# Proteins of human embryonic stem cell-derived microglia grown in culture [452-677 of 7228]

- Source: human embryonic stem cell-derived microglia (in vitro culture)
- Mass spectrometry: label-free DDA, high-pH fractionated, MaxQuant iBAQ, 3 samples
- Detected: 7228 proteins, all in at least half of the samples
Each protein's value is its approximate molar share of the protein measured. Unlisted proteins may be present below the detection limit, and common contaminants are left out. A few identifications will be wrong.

| gene name | accession | name | amount (%) |
| --- | --- | --- | --- |
| ETFB | P38117 | Electron transfer flavoprotein subunit beta | 0.042 |
| DEFA1 | P59665 | Neutrophil defensin 1 | 0.042 |
| SYNGR2 | O43760 | Synaptogyrin-2 | 0.041 |
| QPRT | Q15274 | Nicotinate-nucleotide pyrophosphorylase [carboxylating] | 0.041 |
| TCIRG1 | Q13488 | V-type proton ATPase 116 kDa subunit a 3 | 0.041 |
| TPD52L2 | O43399 | Tumor protein D54 | 0.041 |
| CCT5 | P48643 | T-complex protein 1 subunit epsilon | 0.041 |
| PSMA5 | P28066 | Proteasome subunit alpha type-5 | 0.041 |
| TFRC | P02786 | Transferrin receptor protein 1 | 0.041 |
| MIF | P14174 | Macrophage migration inhibitory factor | 0.041 |
| HNRNPL | P14866 | Heterogeneous nuclear ribonucleoprotein L | 0.04 |
| HSD17B12 | Q53GQ0 | Very-long-chain 3-oxoacyl-CoA reductase | 0.04 |
| VAMP3 | Q15836 | Vesicle-associated membrane protein 3 | 0.04 |
| HSPA1A/HSPA1B | P0DMV8 | Heat shock 70 kDa protein 1A | 0.04 |
| C1QC | P02747 | Complement C1q subcomponent subunit C | 0.04 |
| FH | P07954 | Fumarate hydratase, mitochondrial | 0.04 |
| PLEK | P08567 | Pleckstrin | 0.04 |
| MMP7 | P09237 | Matrilysin | 0.04 |
| CCT2 | P78371 | T-complex protein 1 subunit beta | 0.04 |
| HTRA1 | Q92743 | Serine protease HTRA1 | 0.04 |
| TECR | Q9NZ01 | Very-long-chain enoyl-CoA reductase | 0.04 |
| RAP2B | P61225 | Ras-related protein Rap-2b | 0.04 |
| DECR1 | Q16698 | 2,4-dienoyl-CoA reductase [(3E)-enoyl-CoA-producing], mitochondrial | 0.039 |
| GLB1 | P16278 | Beta-galactosidase | 0.039 |
| GMFG | O60234 | Glia maturation factor gamma | 0.039 |
| ACP5 | P13686 | Tartrate-resistant acid phosphatase type 5 | 0.039 |
| ATOX1 | O00244 | Copper transport protein ATOX1 | 0.039 |
| SERBP1 | Q8NC51 | SERPINE1 mRNA-binding protein 1 | 0.038 |
| HMGA1 | P17096 | High mobility group protein HMG-I/HMG-Y | 0.038 |
| ATP5ME | P56385 | ATP synthase F(0) complex subunit e, mitochondrial | 0.038 |
| ACSL4 | O60488 | Long-chain-fatty-acid--CoA ligase 4 | 0.038 |
| MX1 | P20591 | Interferon-induced GTP-binding protein Mx1 | 0.038 |
| ETHE1 | O95571 | Persulfide dioxygenase ETHE1, mitochondrial | 0.038 |
| NUDT5 | Q9UKK9 | ADP-sugar pyrophosphatase | 0.038 |
| NANS | Q9NR45 | N-acetylneuraminate-9-phosphate synthase | 0.038 |
| PSAP | P07602 | Prosaposin | 0.038 |
| CCL24 | O00175 | C-C motif chemokine 24 | 0.038 |
| ADH5 | P11766 | Alcohol dehydrogenase class-3 | 0.038 |
| PEPD | P12955 | Xaa-Pro dipeptidase | 0.038 |
| LGMN | Q99538 | Legumain | 0.038 |
| PGM2 | Q96G03 | Phosphopentomutase | 0.038 |
| SLC25A11 | Q02978 | Mitochondrial 2-oxoglutarate/malate carrier protein | 0.037 |
| UPP1 | Q16831 | Uridine phosphorylase 1 | 0.037 |
| EIF4A3 | P38919 | Eukaryotic initiation factor 4A-III | 0.037 |
| ATP5F1E/ATP5F1EP2 | P56381 | ATP synthase F(1) complex subunit epsilon, mitochondrial | 0.037 |
| BSG | P35613 | Basigin | 0.037 |
| TMED9 | Q9BVK6 | Transmembrane emp24 domain-containing protein 9 | 0.037 |
| ESD | P10768 | S-formylglutathione hydrolase | 0.037 |
| VPS26A | O75436 | Vacuolar protein sorting-associated protein 26A | 0.037 |
| ATP6V0C | P27449 | V-type proton ATPase 16 kDa proteolipid subunit c | 0.037 |
| RENBP | P51606 | N-acylglucosamine 2-epimerase | 0.037 |
| ATP1A1 | P05023 | Sodium/potassium-transporting ATPase subunit alpha-1 | 0.037 |
| EBP | Q15125 | 3-beta-hydroxysteroid-Delta(8),Delta(7)-isomerase | 0.037 |
| MAN2B1 | O00754 | Lysosomal alpha-mannosidase | 0.036 |
| HPGDS | O60760 | Hematopoietic prostaglandin D synthase | 0.036 |
| SFPQ | P23246 | Splicing factor, proline- and glutamine-rich | 0.036 |
| ACSL1 | P33121 | Long-chain-fatty-acid--CoA ligase 1 | 0.036 |
| SCARB2 | Q14108 | Lysosome membrane protein 2 | 0.036 |
| RTN4 | Q9NQC3 | Reticulon-4 | 0.036 |
| RAD23B | P54727 | UV excision repair protein RAD23 homolog B | 0.036 |
| UQCRFS1/UQCRFS1P1 | P47985 | Cytochrome b-c1 complex subunit Rieske, mitochondrial | 0.036 |
| GATD3 | P0DPI2 | Glutamine amidotransferase-like class 1 domain-containing protein 3, mitochondrial | 0.036 |
| SUB1 | P53999 | Activated RNA polymerase II transcriptional coactivator p15 | 0.036 |
| SAR1A | Q9NR31 | Small COPII coat GTPase SAR1A | 0.036 |
| FKBP3 | Q00688 | Peptidyl-prolyl cis-trans isomerase FKBP3 | 0.035 |
| SHMT2 | P34897 | Serine hydroxymethyltransferase, mitochondrial | 0.035 |
| SRSF7 | Q16629 | Serine/arginine-rich splicing factor 7 | 0.035 |
| DDOST | P39656 | Dolichyl-diphosphooligosaccharide--protein glycosyltransferase 48 kDa subunit | 0.035 |
| PLEC | Q15149 | Plectin | 0.035 |
| SMS | P52788 | Spermine synthase | 0.035 |
| DBNL | Q9UJU6 | Drebrin-like protein | 0.035 |
| H1-2 | P16403 | Histone H1.2 | 0.035 |
| GCHFR | P30047 | GTP cyclohydrolase 1 feedback regulatory protein | 0.035 |
| PTGES3 | Q15185 | Prostaglandin E synthase 3 | 0.035 |
| S100A9 | P06702 | Protein S100-A9 | 0.035 |
| PLIN2 | Q99541 | Perilipin-2 | 0.035 |
| ACAT1 | P24752 | Acetyl-CoA acetyltransferase, mitochondrial | 0.035 |
| OTUB1 | Q96FW1 | Ubiquitin thioesterase OTUB1 | 0.035 |
| CD81 | P60033 | CD81 antigen | 0.035 |
| GLO1 | Q04760 | Lactoylglutathione lyase | 0.035 |
| KPNB1 | Q14974 | Importin subunit beta-1 | 0.035 |
| LAMTOR4 | Q0VGL1 | Ragulator complex protein LAMTOR4 | 0.035 |
| NCF2 | P19878 | Neutrophil cytosol factor 2 | 0.035 |
| SFXN3 | Q9BWM7 | Sideroflexin-3 | 0.035 |
| ATP5PB | P24539 | ATP synthase peripheral stalk subunit b, mitochondrial | 0.034 |
| LMNB1 | P20700 | Lamin-B1 | 0.034 |
| ANP32B | Q92688 | Acidic leucine-rich nuclear phosphoprotein 32 family member B | 0.034 |
| RNPEP | Q9H4A4 | Aminopeptidase B | 0.034 |
| RNH1 | P13489 | Ribonuclease inhibitor | 0.034 |
| PSMB1 | P20618 | Proteasome subunit beta type-1 | 0.034 |
| CA2 | P00918 | Carbonic anhydrase 2 | 0.034 |
| UBE2N | P61088 | Ubiquitin-conjugating enzyme E2 N | 0.034 |
| ACLY | P53396 | ATP-citrate synthase | 0.034 |
| GNS | P15586 | N-acetylglucosamine-6-sulfatase | 0.034 |
| ARF4 | P18085 | ADP-ribosylation factor 4 | 0.034 |
| RAB1A | P62820 | Ras-related protein Rab-1A | 0.033 |
| SND1 | Q7KZF4 | Staphylococcal nuclease domain-containing protein 1 | 0.033 |
| PSMA3 | P25788 | Proteasome subunit alpha type-3 | 0.033 |
| SRP14 | P37108 | Signal recognition particle 14 kDa protein | 0.033 |
| PDCD6IP | Q8WUM4 | Programmed cell death 6-interacting protein | 0.033 |
| EIF6 | P56537 | Eukaryotic translation initiation factor 6 | 0.033 |
| GSTK1 | Q9Y2Q3 | Glutathione S-transferase kappa 1 | 0.033 |
| IGF2BP1 | Q9NZI8 | Insulin-like growth factor 2 mRNA-binding protein 1 | 0.033 |
| STAT1 | P42224 | Signal transducer and activator of transcription 1-alpha/beta | 0.033 |
| CBX3 | Q13185 | Chromobox protein homolog 3 | 0.033 |
| CAPNS1 | P04632 | Calpain small subunit 1 | 0.032 |
| EIF4H | Q15056 | Eukaryotic translation initiation factor 4H | 0.032 |
| PSME2 | Q9UL46 | Proteasome activator complex subunit 2 | 0.032 |
| DDX3X/DDX3Y | O00571 | ATP-dependent RNA helicase DDX3X | 0.032 |
| ARL6IP1 | Q15041 | ADP-ribosylation factor-like protein 6-interacting protein 1 | 0.032 |
| PABPC1/PABPC3 | P11940 | Polyadenylate-binding protein 1 | 0.032 |
| IFI30 | P13284 | Gamma-interferon-inducible lysosomal thiol reductase | 0.032 |
| RALY | Q9UKM9 | RNA-binding protein Raly | 0.032 |
| NMES1 | Q9C002 | Normal mucosa of esophagus-specific gene 1 protein | 0.032 |
| ATP6V1C1 | P21283 | V-type proton ATPase subunit C 1 | 0.032 |
| PSMA6 | P60900 | Proteasome subunit alpha type-6 | 0.032 |
| TMED10 | P49755 | Transmembrane emp24 domain-containing protein 10 | 0.032 |
| NEDD8 | Q15843 | Ubiquitin-like protein NEDD8 | 0.032 |
| HADH | Q16836 | Hydroxyacyl-coenzyme A dehydrogenase, mitochondrial | 0.031 |
| HNRNPM | P52272 | Heterogeneous nuclear ribonucleoprotein M | 0.031 |
| UBE2M | P61081 | NEDD8-conjugating enzyme Ubc12 | 0.031 |
| SLC3A2 | P08195 | Amino acid transporter heavy chain SLC3A2 | 0.031 |
| DLST | P36957 | Dihydrolipoyllysine-residue succinyltransferase component of 2-oxoglutarate dehydrogenase complex, mitochondrial | 0.031 |
| SCP2 | P22307 | Sterol carrier protein 2 | 0.031 |
| ALDH1A2 | O94788 | Retinal dehydrogenase 2 | 0.031 |
| CPVL | Q9H3G5 | Probable serine carboxypeptidase CPVL | 0.031 |
| MGST3 | O14880 | Glutathione S-transferase 3, mitochondrial | 0.031 |
| RNASE6 | Q93091 | Ribonuclease K6 | 0.031 |
| NIT2 | Q9NQR4 | Omega-amidase NIT2 | 0.031 |
| DCTN2 | Q13561 | Dynactin subunit 2 | 0.03 |
| NAPA | P54920 | Alpha-soluble NSF attachment protein | 0.03 |
| EIF4E | P06730 | Eukaryotic translation initiation factor 4E | 0.03 |
| SLC37A2 | Q8TED4 | Glucose-6-phosphate exchanger SLC37A2 | 0.03 |
| PSMB5 | P28074 | Proteasome subunit beta type-5 | 0.03 |
| BCAP31 | P51572 | B-cell receptor-associated protein 31 | 0.03 |
| GLOD4 | Q9HC38 | Glyoxalase domain-containing protein 4 | 0.03 |
| CTSA | P10619 | Lysosomal protective protein | 0.03 |
| AP1B1 | Q10567 | AP-1 complex subunit beta-1 | 0.03 |
| SEC61B | P60468 | Protein transport protein Sec61 subunit beta | 0.03 |
| ACADM | P11310 | Medium-chain specific acyl-CoA dehydrogenase, mitochondrial | 0.03 |
| TMA7 | Q9Y2S6 | Translation machinery-associated protein 7 | 0.03 |
| GRN | P28799 | Progranulin | 0.03 |
| PNP | P00491 | Purine nucleoside phosphorylase | 0.03 |
| PLEKHO2 | Q8TD55 | Pleckstrin homology domain-containing family O member 2 | 0.03 |
| MESD | Q14696 | LRP chaperone MESD | 0.03 |
| P2RX4 | Q99571 | P2X purinoceptor 4 | 0.03 |
| SNRPD2 | P62316 | Small nuclear ribonucleoprotein Sm D2 | 0.03 |
| FASN | P49327 | Fatty acid synthase | 0.029 |
| NPL | Q9BXD5 | N-acetylneuraminate lyase | 0.029 |
| PCK2 | Q16822 | Phosphoenolpyruvate carboxykinase [GTP], mitochondrial | 0.029 |
| RAB2A | P61019 | Ras-related protein Rab-2A | 0.029 |
| TSN | Q15631 | Translin | 0.029 |
| GANAB | Q14697 | Neutral alpha-glucosidase AB | 0.029 |
| SEC22B | O75396 | Vesicle-trafficking protein SEC22b | 0.029 |
| UGP2 | Q16851 | UTP--glucose-1-phosphate uridylyltransferase | 0.029 |
| S100A13 | Q99584 | Protein S100-A13 | 0.029 |
| RPL39P5/RPL39 | Q59GN2 | Putative ribosomal protein eL39-like 5 | 0.029 |
| GCLC | P48506 | Glutamate--cysteine ligase catalytic subunit | 0.028 |
| ERO1A | Q96HE7 | ERO1-like protein alpha | 0.028 |
| ILF3 | Q12906 | Interleukin enhancer-binding factor 3 | 0.028 |
| NPEPPS | P55786 | Puromycin-sensitive aminopeptidase | 0.028 |
| HMGN1 | P05114 | Non-histone chromosomal protein HMG-14 | 0.028 |
| PAK2 | Q13177 | Serine/threonine-protein kinase PAK 2 | 0.028 |
| TXNDC17 | Q9BRA2 | Thioredoxin domain-containing protein 17 | 0.028 |
| NCF4 | Q15080 | Neutrophil cytosol factor 4 | 0.028 |
| PCBP2 | Q15366 | Poly(rC)-binding protein 2 | 0.028 |
| MAPK1 | P28482 | Mitogen-activated protein kinase 1 | 0.028 |
| GALE | Q14376 | UDP-glucose 4-epimerase | 0.028 |
| SEPTIN2 | Q15019 | Septin-2 | 0.028 |
| BTF3 | P20290 | Transcription factor BTF3 | 0.028 |
| ACTR1A | P61163 | Alpha-centractin | 0.028 |
| DNAJB11 | Q9UBS4 | DnaJ homolog subfamily B member 11 | 0.028 |
| ATP2A2 | P16615 | Sarcoplasmic/endoplasmic reticulum calcium ATPase 2 | 0.028 |
| MPDU1 | O75352 | Mannose-P-dolichol utilization defect 1 protein | 0.028 |
| ARCN1 | P48444 | Coatomer subunit delta | 0.028 |
| STOM | P27105 | Stomatin | 0.028 |
| PLD3 | Q8IV08 | 5'-3' exonuclease PLD3 | 0.027 |
| ABRACL | Q9P1F3 | Costars family protein ABRACL | 0.027 |
| HK1 | P19367 | Hexokinase-1 | 0.027 |
| PSMA2 | P25787 | Proteasome subunit alpha type-2 | 0.027 |
| ATP6V1H | Q9UI12 | V-type proton ATPase subunit H | 0.027 |
| CD68 | P34810 | Macrosialin | 0.027 |
| CYB5R1 | Q9UHQ9 | NADH-cytochrome b5 reductase 1 | 0.027 |
| CHCHD3 | Q9NX63 | MICOS complex subunit MIC19 | 0.027 |
| ATP5F1D | P30049 | ATP synthase F(1) complex subunit delta, mitochondrial | 0.027 |
| GNB2 | P62879 | Guanine nucleotide-binding protein G(I)/G(S)/G(T) subunit beta-2 | 0.027 |
| CLIC4 | Q9Y696 | Chloride intracellular channel protein 4 | 0.027 |
| PSMA4 | P25789 | Proteasome subunit alpha type-4 | 0.027 |
| PSMC2 | P35998 | 26S proteasome regulatory subunit 7 | 0.027 |
| SRSF1 | Q07955 | Serine/arginine-rich splicing factor 1 | 0.027 |
| GABARAPL2 | P60520 | Gamma-aminobutyric acid receptor-associated protein-like 2 | 0.027 |
| PPT1 | P50897 | Palmitoyl-protein thioesterase 1 | 0.027 |
| EIF2S1 | P05198 | Eukaryotic translation initiation factor 2 subunit 1 | 0.027 |
| ACAA1 | P09110 | 3-ketoacyl-CoA thiolase, peroxisomal | 0.026 |
| BTF3L4 | Q96K17 | Transcription factor BTF3 homolog 4 | 0.026 |
| SSR1 | P43307 | Translocon-associated protein subunit alpha | 0.026 |
| PSMC1 | P62191 | 26S proteasome regulatory subunit 4 | 0.026 |
| PAFAH1B2 | P68402 | Platelet-activating factor acetylhydrolase IB subunit alpha2 | 0.026 |
| RER1 | O15258 | Protein RER1 | 0.026 |
| GRHPR | Q9UBQ7 | Glyoxylate reductase/hydroxypyruvate reductase | 0.026 |
| PSMC5 | P62195 | 26S proteasome regulatory subunit 8 | 0.026 |
| SPCS2 | Q15005 | Signal peptidase complex subunit 2 | 0.026 |
| DSTN | P60981 | Destrin | 0.026 |
| LIMS1 | P48059 | LIM and senescent cell antigen-like-containing domain protein 1 | 0.026 |
| RPLP1 | P05386 | Large ribosomal subunit protein P1 | 0.026 |
| COLGALT1 | Q8NBJ5 | Procollagen galactosyltransferase 1 | 0.026 |
| CHMP4B | Q9H444 | Charged multivesicular body protein 4b | 0.026 |
| RAB8A | P61006 | Ras-related protein Rab-8A | 0.026 |
| CCT7 | Q99832 | T-complex protein 1 subunit eta | 0.026 |
| IMMT | Q16891 | MICOS complex subunit MIC60 | 0.026 |
| TMX1 | Q9H3N1 | Thioredoxin-related transmembrane protein 1 | 0.026 |
| ATP6AP1 | Q15904 | V-type proton ATPase subunit S1 | 0.026 |
| GLRX3 | O76003 | Glutaredoxin-3 | 0.026 |
| SCAMP2 | O15127 | Secretory carrier-associated membrane protein 2 | 0.026 |
| HSPH1 | Q92598 | Heat shock protein 105 kDa | 0.026 |
| ACADVL | P49748 | Very long-chain specific acyl-CoA dehydrogenase, mitochondrial | 0.026 |
| CLTB | P09497 | Clathrin light chain B | 0.026 |
| CAPN1 | P07384 | Calpain-1 catalytic subunit | 0.025 |
| MVP | Q14764 | Major vault protein | 0.025 |
| XRCC5 | P13010 | X-ray repair cross-complementing protein 5 | 0.025 |
| EIF1 | P41567 | Eukaryotic translation initiation factor 1 | 0.025 |
| HNRNPA0 | Q13151 | Heterogeneous nuclear ribonucleoprotein A0 | 0.025 |
| ECH1 | Q13011 | Delta(3,5)-Delta(2,4)-dienoyl-CoA isomerase, mitochondrial | 0.025 |
| ATP1B3 | P54709 | Sodium/potassium-transporting ATPase subunit beta-3 | 0.025 |
| HNRNPR | O43390 | Heterogeneous nuclear ribonucleoprotein R | 0.025 |
| CMPK1 | P30085 | UMP-CMP kinase | 0.025 |